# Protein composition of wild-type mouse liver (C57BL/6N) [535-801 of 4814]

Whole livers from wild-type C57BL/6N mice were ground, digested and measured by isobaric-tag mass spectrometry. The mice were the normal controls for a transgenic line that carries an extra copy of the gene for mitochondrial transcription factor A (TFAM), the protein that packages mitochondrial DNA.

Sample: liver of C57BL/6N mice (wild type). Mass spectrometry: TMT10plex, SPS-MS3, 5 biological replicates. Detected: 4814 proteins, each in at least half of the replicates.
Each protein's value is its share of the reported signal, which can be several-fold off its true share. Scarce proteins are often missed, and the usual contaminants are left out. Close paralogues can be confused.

535. Eif5b (Eukaryotic translation initiation factor 5B) [0.04%]
536. Tomm70 (Mitochondrial import receptor subunit TOM70) [0.04%]
537. Phyh (Phytanoyl-CoA dioxygenase, peroxisomal) [0.039%]
538. Acsm5 (Acyl-coenzyme A synthetase ACSM5, mitochondrial) [0.039%]
539. Hpx (Hemopexin) [0.039%]
540. Eci1 (Enoyl-CoA delta isomerase 1, mitochondrial) [0.039%]
541. Apoc1 (Apolipoprotein C-I) [0.039%]
542. Hsph1 (Heat shock protein 105 kDa) [0.039%]
543. Eif4b (Eukaryotic translation initiation factor 4B) [0.039%]
544. Copa (Coatomer subunit alpha) [0.039%]
545. Ndufa7 (NADH dehydrogenase [ubiquinone] 1 alpha subcomplex subunit 7) [0.039%]
546. Ptbp1 (Polypyrimidine tract-binding protein 1) [0.039%]
547. Ttr (Transthyretin) [0.039%]
548. Cap1 (Adenylyl cyclase-associated protein 1) [0.038%]
549. Kars1 (Lysine--tRNA ligase) [0.038%]
550. Amacr (Alpha-methylacyl-CoA racemase) [0.038%]
551. Ces2e (Pyrethroid hydrolase Ces2e) [0.038%]
552. Ephx1 (Epoxide hydrolase 1) [0.038%]
553. Snca (Alpha-synuclein) [0.038%]
554. Hspa1a (Heat shock 70 kDa protein 1A) [0.038%]
555. Lrpap1 (Alpha-2-macroglobulin receptor-associated protein) [0.038%]
556. Rpl18 (Large ribosomal subunit protein eL18) [0.038%]
557. Ola1 (Obg-like ATPase 1) [0.038%]
558. Fgg (Fibrinogen gamma chain) [0.038%]
559. Pdia5 (Protein disulfide-isomerase A5) [0.038%]
560. Denr (Density-regulated protein) [0.038%]
561. Spr (Sepiapterin reductase) [0.038%]
562. Csde1 (Cold shock domain-containing protein E1) [0.038%]
563. Ubap2l (Ubiquitin-associated protein 2-like) [0.038%]
564. Cgn (Cingulin) [0.038%]
565. Pmm2 (Phosphomannomutase 2) [0.038%]
566. Grhpr (Glyoxylate reductase/hydroxypyruvate reductase) [0.038%]
567. Sod2 (Superoxide dismutase [Mn], mitochondrial) [0.038%]
568. Psmc6 (26S proteasome regulatory subunit 10B) [0.038%]
569. Ube2l3 (Ubiquitin-conjugating enzyme E2 L3) [0.038%]
570. Gspt1 (Eukaryotic peptide chain release factor GTP-binding subunit ERF3A) [0.037%]
571. Ech1 (Delta(3,5)-Delta(2,4)-dienoyl-CoA isomerase, mitochondrial) [0.037%]
572. Pak2 (Serine/threonine-protein kinase PAK 2) [0.037%]
573. Cndp2 (Cytosolic non-specific dipeptidase) [0.037%]
574. Dbnl (Drebrin-like protein) [0.037%]
575. Psmd7 (26S proteasome non-ATPase regulatory subunit 7) [0.037%]
576. Abcb11 (Bile salt export pump) [0.037%]
577. Ogdh (2-oxoglutarate dehydrogenase complex component E1) [0.037%]
578. Cdc42bpb (Serine/threonine-protein kinase MRCK beta) [0.037%]
579. Plpbp (Pyridoxal phosphate homeostasis protein) [0.037%]
580. Auh (Methylglutaconyl-CoA hydratase, mitochondrial) [0.037%]
581. Atp5pb (ATP synthase peripheral stalk subunit b, mitochondrial) [0.037%]
582. Rps18 (Small ribosomal subunit protein uS13) [0.037%]
583. Srsf1 (Serine/arginine-rich splicing factor 1) [0.037%]
584. Usp5 (Ubiquitin carboxyl-terminal hydrolase 5) [0.036%]
585. Matr3 (Matrin-3) [0.036%]
586. Psmb7 (Proteasome subunit beta type-7) [0.036%]
587. Nop56 (Nucleolar protein 56) [0.036%]
588. Erc1 (ELKS/Rab6-interacting/CAST family member 1) [0.036%]
589. Raly (RNA-binding protein Raly) [0.036%]
590. Cnn3 (Calponin-3) [0.036%]
591. Nqo2 (Ribosyldihydronicotinamide dehydrogenase [quinone]) [0.036%]
592. Clybl (Citramalyl-CoA lyase, mitochondrial) [0.036%]
593. Rps5 (Small ribosomal subunit protein uS7) [0.036%]
594. Cmpk1 (UMP-CMP kinase) [0.036%]
595. Fkbp3 (Peptidyl-prolyl cis-trans isomerase FKBP3) [0.036%]
596. Nudc (Nuclear migration protein nudC) [0.036%]
597. Psmd1 (26S proteasome non-ATPase regulatory subunit 1) [0.035%]
598. Ca2 (Carbonic anhydrase 2) [0.035%]
599. Snrpn/Snrpb (Small nuclear ribonucleoprotein-associated protein N) [0.035%]
600. Naprt (Nicotinate phosphoribosyltransferase) [0.035%]
601. Psma3 (Proteasome subunit alpha type-3) [0.035%]
602. Gcdh (Glutaryl-CoA dehydrogenase, mitochondrial) [0.035%]
603. Ap2m1 (AP-2 complex subunit mu) [0.035%]
604. Msra (Mitochondrial peptide methionine sulfoxide reductase) [0.035%]
605. Akr7a2 (Aflatoxin B1 aldehyde reductase member 2) [0.035%]
606. Pgd (6-phosphogluconate dehydrogenase, decarboxylating) [0.035%]
607. Fbl (rRNA 2'-O-methyltransferase fibrillarin) [0.035%]
608. Uroc1 (Urocanate hydratase) [0.035%]
609. Srp54 (Signal recognition particle subunit SRP54) [0.034%]
610. Srp68 (Signal recognition particle subunit SRP68) [0.034%]
611. Gpt2 (Alanine aminotransferase 2) [0.034%]
612. Hibadh (3-hydroxyisobutyrate dehydrogenase, mitochondrial) [0.034%]
613. Coq9 (Ubiquinone biosynthesis protein COQ9, mitochondrial) [0.034%]
614. Ddx3x/D1Pas1 (ATP-dependent RNA helicase DDX3X) [0.034%]
615. Akr1c14 (3-alpha-hydroxysteroid dehydrogenase type 1) [0.034%]
616. Pm20d1 (N-fatty-acyl-amino acid synthase/hydrolase PM20D1) [0.034%]
617. Idh3a (Isocitrate dehydrogenase [NAD] subunit alpha, mitochondrial) [0.034%]
618. Sntb1 (Beta-1-syntrophin) [0.034%]
619. Gclc (Glutamate--cysteine ligase catalytic subunit) [0.034%]
620. Rps24 (Small ribosomal subunit protein eS24) [0.034%]
621. Ddah1 (N(G),N(G)-dimethylarginine dimethylaminohydrolase 1) [0.034%]
622. Aimp1 (Aminoacyl tRNA synthase complex-interacting multifunctional protein 1) [0.034%]
623. Nucks1 (Nuclear ubiquitous casein and cyclin-dependent kinase substrate 1) [0.033%]
624. Uqcrfs1 (Cytochrome b-c1 complex subunit Rieske, mitochondrial) [0.033%]
625. Eif1ax (Eukaryotic translation initiation factor 1A, X-chromosomal) [0.033%]
626. Hagh (Hydroxyacylglutathione hydrolase, mitochondrial) [0.033%]
627. Bdh1 (D-beta-hydroxybutyrate dehydrogenase, mitochondrial) [0.033%]
628. Ndufs5 (NADH dehydrogenase [ubiquinone] iron-sulfur protein 5) [0.033%]
629. Dctn1 (Dynactin subunit 1) [0.033%]
630. Cnpy2 (Protein canopy homolog 2) [0.033%]
631. Vat1 (Synaptic vesicle membrane protein VAT-1 homolog) [0.033%]
632. Pnpo (Pyridoxine-5'-phosphate oxidase) [0.033%]
633. Trap1 (Heat shock protein 75 kDa, mitochondrial) [0.033%]
634. Pgam1 (Phosphoglycerate mutase 1) [0.033%]
635. Ehd3 (EH domain-containing protein 3) [0.033%]
636. Aldh5a1 (Succinate-semialdehyde dehydrogenase, mitochondrial) [0.033%]
637. Pecr (Peroxisomal trans-2-enoyl-CoA reductase) [0.033%]
638. Sumo2 (Small ubiquitin-related modifier 2) [0.032%]
639. Ppp2r1a (Serine/threonine-protein phosphatase 2A 65 kDa regulatory subunit A alpha isoform) [0.032%]
640. Hnrnpf (Heterogeneous nuclear ribonucleoprotein F) [0.032%]
641. Sf3a1 (Splicing factor 3A subunit 1) [0.032%]
642. Pdha1 (Pyruvate dehydrogenase E1 component subunit alpha, somatic form, mitochondrial) [0.032%]
643. Agxt2 (Alanine--glyoxylate aminotransferase 2, mitochondrial) [0.032%]
644. Gls2 (Glutaminase liver isoform, mitochondrial) [0.032%]
645. Hnrnpab (Heterogeneous nuclear ribonucleoprotein A/B) [0.032%]
646. Lrrc59 (Leucine-rich repeat-containing protein 59) [0.032%]
647. Sf3b1 (Splicing factor 3B subunit 1) [0.032%]
648. Pigr (Polymeric immunoglobulin receptor) [0.032%]
649. G3bp1 (Ras GTPase-activating protein-binding protein 1) [0.032%]
650. Smc3 (Structural maintenance of chromosomes protein 3) [0.032%]
651. Pdlim5 (PDZ and LIM domain protein 5) [0.032%]
652. Cluh (Clustered mitochondria protein homolog) [0.031%]
653. Serpinc1 (Antithrombin-III) [0.031%]
654. Gstk1 (Glutathione S-transferase kappa 1) [0.031%]
655. Mix23 (Protein MIX23) [0.031%]
656. Ndufs4 (NADH dehydrogenase [ubiquinone] iron-sulfur protein 4, mitochondrial) [0.031%]
657. S100a13 (Protein S100-A13) [0.031%]
658. Eif2s1 (Eukaryotic translation initiation factor 2 subunit 1) [0.031%]
659. Ces2a (Pyrethroid hydrolase Ces2a) [0.031%]
660. Coro1b (Coronin-1B) [0.031%]
661. Egfr (Epidermal growth factor receptor) [0.031%]
662. Lta4h (Leukotriene A-4 hydrolase) [0.031%]
663. Lman1 (Protein ERGIC-53) [0.031%]
664. Rps21 (Small ribosomal subunit protein eS21) [0.031%]
665. Pitrm1 (Presequence protease, mitochondrial) [0.031%]
666. Fau (Ubiquitin-like FUBI-ribosomal protein eS30 fusion protein) [0.031%]
667. Bzw1 (eIF5-mimic protein 2) [0.031%]
668. Smc1a (Structural maintenance of chromosomes protein 1A) [0.031%]
669. Tnks1bp1 (182 kDa tankyrase-1-binding protein) [0.031%]
670. Sarnp (SAP domain-containing ribonucleoprotein) [0.031%]
671. Vapb (Vesicle-associated membrane protein-associated protein B) [0.031%]
672. Apoh (Beta-2-glycoprotein 1) [0.031%]
673. Ndufc2 (NADH dehydrogenase [ubiquinone] 1 subunit C2) [0.031%]
674. Ndufb11 (NADH dehydrogenase [ubiquinone] 1 beta subcomplex subunit 11, mitochondrial) [0.031%]
675. Tra2b (Transformer-2 protein homolog beta) [0.031%]
676. Top1 (DNA topoisomerase 1) [0.03%]
677. Eif2s3x (Eukaryotic translation initiation factor 2 subunit 3, X-linked) [0.03%]
678. Hgd (Homogentisate 1,2-dioxygenase) [0.03%]
679. Cox7a2 (Cytochrome c oxidase subunit 7A2, mitochondrial) [0.03%]
680. Gdi2 (Rab GDP dissociation inhibitor beta) [0.03%]
681. Acad8 (Isobutyryl-CoA dehydrogenase, mitochondrial) [0.03%]
682. Tpt1 (Translationally-controlled tumor protein) [0.03%]
683. Gart (Trifunctional purine biosynthetic protein adenosine-3) [0.03%]
684. Ufl1 (E3 UFM1-protein ligase 1) [0.03%]
685. Eif4a1 (Eukaryotic initiation factor 4A-I) [0.03%]
686. Dnaja2 (DnaJ homolog subfamily A member 2) [0.03%]
687. Ces1e (Carboxylesterase 1E) [0.03%]
688. Ndufa10 (NADH dehydrogenase [ubiquinone] 1 alpha subcomplex subunit 10, mitochondrial) [0.03%]
689. Ptges3 (Prostaglandin E synthase 3) [0.03%]
690. Hnrnpl (Heterogeneous nuclear ribonucleoprotein L) [0.03%]
691. Ugt2b34 (UDP-glucuronosyltransferase) [0.03%]
692. Epb41l2 (Band 4.1-like protein 2) [0.03%]
693. Coro1c (Coronin-1C) [0.03%]
694. Rbm14 (RNA-binding protein 14) [0.03%]
695. Npm1 (Nucleophosmin) [0.029%]
696. Apoa2 (Apolipoprotein A-II) [0.029%]
697. Caprin1 (Caprin-1) [0.029%]
698. Thrap3 (Thyroid hormone receptor-associated protein 3) [0.029%]
699. Parp1 (Poly [ADP-ribose] polymerase 1) [0.029%]
700. Arpc5 (Actin-related protein 2/3 complex subunit 5) [0.029%]
701. Ndufv2 (NADH dehydrogenase [ubiquinone] flavoprotein 2, mitochondrial) [0.029%]
702. Mtpn (Myotrophin) [0.029%]
703. Serpina1d (Alpha-1-antitrypsin 1-4) [0.029%]
704. Sgta (Small glutamine-rich tetratricopeptide repeat-containing protein alpha) [0.029%]
705. Ugt2b1 (UDP-glucuronosyltransferase) [0.029%]
706. Pdlim1 (PDZ and LIM domain protein 1) [0.028%]
707. Rpl38 (Large ribosomal subunit protein eL38) [0.028%]
708. Sbds (Ribosome maturation protein SBDS) [0.028%]
709. Pabpc4 (Polyadenylate-binding protein) [0.028%]
710. Eif3i (Eukaryotic translation initiation factor 3 subunit I) [0.028%]
711. Gars1 (Glycine--tRNA ligase) [0.028%]
712. Sorbs2 (Sorbin and SH3 domain-containing protein 2) [0.028%]
713. Ddx21 (Nucleolar RNA helicase 2) [0.028%]
714. Ahsg (Alpha-2-HS-glycoprotein) [0.028%]
715. Gulo (L-gulonolactone oxidase) [0.028%]
716. Gstz1 (Maleylacetoacetate isomerase) [0.028%]
717. Sult3a1 (Amine sulfotransferase) [0.028%]
718. Ilf3 (Interleukin enhancer-binding factor 3) [0.028%]
719. Cltb (Clathrin light chain B) [0.028%]
720. Sf3a3 (Splicing factor 3A subunit 3) [0.028%]
721. Sfxn1 (Sideroflexin-1) [0.028%]
722. Gstt1 (Glutathione S-transferase theta-1) [0.028%]
723. Sult1d1 (Sulfotransferase 1 family member D1) [0.028%]
724. Tln2 (Talin-2) [0.028%]
725. Oplah (5-oxoprolinase) [0.028%]
726. Rps16 (Small ribosomal subunit protein uS9) [0.027%]
727. Fdx1 (Adrenodoxin, mitochondrial) [0.027%]
728. Atic (Bifunctional purine biosynthesis protein ATIC) [0.027%]
729. Clint1 (Clathrin interactor 1) [0.027%]
730. Bag3 (BAG family molecular chaperone regulator 3) [0.027%]
731. Nampt (Nicotinamide phosphoribosyltransferase) [0.027%]
732. Eci2 (Enoyl-CoA delta isomerase 2) [0.027%]
733. Upf1 (Regulator of nonsense transcripts 1) [0.027%]
734. Stat1 (Signal transducer and activator of transcription 1) [0.027%]
735. Kgd4 (Alpha-ketoglutarate dehydrogenase component 4) [0.027%]
736. Gsta4 (Glutathione S-transferase A4) [0.027%]
737. Snrnp70 (U1 small nuclear ribonucleoprotein 70 kDa) [0.027%]
738. Inmt (Indolethylamine N-methyltransferase) [0.027%]
739. Mia2 (Melanoma inhibitory activity protein 2) [0.027%]
740. Acad10 (Acyl-CoA dehydrogenase family member 10) [0.027%]
741. Cenpv (Centromere protein V) [0.027%]
742. Clip1 (CAP-GLY domain containing linker protein 1) [0.027%]
743. Rps23 (Small ribosomal subunit protein uS12) [0.027%]
744. Opa1 (Dynamin-like GTPase OPA1, mitochondrial) [0.027%]
745. Maob (Amine oxidase [flavin-containing] B) [0.027%]
746. Man2b1 (Lysosomal alpha-mannosidase) [0.027%]
747. Myh10 (Myosin-10) [0.027%]
748. RTRAF (RNA transcription, translation and transport factor protein) [0.027%]
749. Timm44 (Mitochondrial import inner membrane translocase subunit TIM44) [0.027%]
750. Ubqln1 (Ubiquilin-1) [0.027%]
751. Srrt (Serrate RNA effector molecule homolog) [0.027%]
752. Pmpca (Mitochondrial-processing peptidase subunit alpha) [0.027%]
753. Psma5 (Proteasome subunit alpha type-5) [0.027%]
754. Cars1 (Cysteine--tRNA ligase, cytoplasmic) [0.027%]
755. Hrg (Histidine-rich glycoprotein) [0.026%]
756. Stbd1 (Starch-binding domain-containing protein 1) [0.026%]
757. Abce1 (ATP-binding cassette sub-family E member 1) [0.026%]
758. Pals2 (Protein PALS2) [0.026%]
759. Larp1 (La-related protein 1) [0.026%]
760. Ighm (Immunoglobulin heavy constant mu) [0.026%]
761. Eif4a3 (Eukaryotic initiation factor 4A-III) [0.026%]
762. Txnl1 (Thioredoxin-like protein 1) [0.026%]
763. Tardbp (TAR DNA-binding protein 43) [0.026%]
764. Ndufs3 (NADH dehydrogenase [ubiquinone] iron-sulfur protein 3, mitochondrial) [0.026%]
765. Fkbp5 (Peptidyl-prolyl cis-trans isomerase FKBP5) [0.026%]
766. Tagln2 (Transgelin-2) [0.026%]
767. Myh14 (Myosin-14) [0.026%]
768. Ndufa13 (NADH dehydrogenase [ubiquinone] 1 alpha subcomplex subunit 13) [0.026%]
769. Cotl1 (Coactosin-like protein) [0.026%]
770. Hsd11b1 (11-beta-hydroxysteroid dehydrogenase 1) [0.026%]
771. Ddx1 (ATP-dependent RNA helicase DDX1) [0.026%]
772. Ube2n (Ubiquitin-conjugating enzyme E2 N) [0.026%]
773. Mtarc2 (Mitochondrial amidoxime reducing component 2) [0.026%]
774. Ndufs2 (NADH dehydrogenase [ubiquinone] iron-sulfur protein 2, mitochondrial) [0.026%]
775. Golga4 (Golgin subfamily A member 4) [0.026%]
776. Rpl34 (Large ribosomal subunit protein eL34) [0.026%]
777. Col1a1 (Collagen alpha-1(I) chain) [0.026%]
778. Gys2 (Glycogen [starch] synthase, liver) [0.026%]
779. Uggt1 (UDP-glucose:glycoprotein glucosyltransferase 1) [0.025%]
780. Amdhd1 (Probable imidazolonepropionase) [0.025%]
781. Taok3 (Serine/threonine-protein kinase TAO3) [0.025%]
782. Gfm1 (Elongation factor G, mitochondrial) [0.025%]
783. Ppm1a (Protein phosphatase 1A) [0.025%]
784. H2ac12/Hist1h2an/H2ac4/… (Histone H2A type 1-H) [0.025%]
785. Nsfl1c (NSFL1 cofactor p47) [0.025%]
786. Luc7l2 (Putative RNA-binding protein Luc7-like 2) [0.025%]
787. Iscu (Iron-sulfur cluster assembly enzyme ISCU) [0.025%]
788. FAM120A (Constitutive coactivator of PPAR-gamma-like protein 1) [0.025%]
789. Rmdn3 (Regulator of microtubule dynamics protein 3) [0.025%]
790. Uqcrh (Cytochrome b-c1 complex subunit 6, mitochondrial) [0.025%]
791. Ces3a (Carboxylesterase 3A) [0.025%]
792. Gsn (Gelsolin) [0.025%]
793. Gphn (Gephyrin) [0.025%]
794. Clta (Clathrin light chain A) [0.025%]
795. Ddx46 (Probable ATP-dependent RNA helicase DDX46) [0.025%]
796. Cfb (Complement factor B) [0.025%]
797. Tpm4 (Tropomyosin alpha-4 chain) [0.025%]
798. Ybx1 (Y-box-binding protein 1) [0.025%]
799. Abcd3 (ATP-binding cassette sub-family D member 3) [0.025%]
800. Col14a1 (Collagen alpha-1(XIV) chain) [0.025%]
801. Ctsb (Cathepsin B) [0.025%]